Title: Chlorocebus sabaeus WTAP – WT1 associated protein [A0A0D9RJI4]

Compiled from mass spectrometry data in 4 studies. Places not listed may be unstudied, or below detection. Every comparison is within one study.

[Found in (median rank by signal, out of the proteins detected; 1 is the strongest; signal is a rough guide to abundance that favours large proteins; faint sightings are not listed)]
COS-7 cells	rank 2900 of 7900 (1 study)
Vero E6 cells	rank 2700 of 6100 (1 study)
Vero E6 cells (Chlorocebus sabaeus with Severe acute respiratory syndrome coronavirus 2)	rank 2600 of 4400 (3 studies, 2400 to 2800)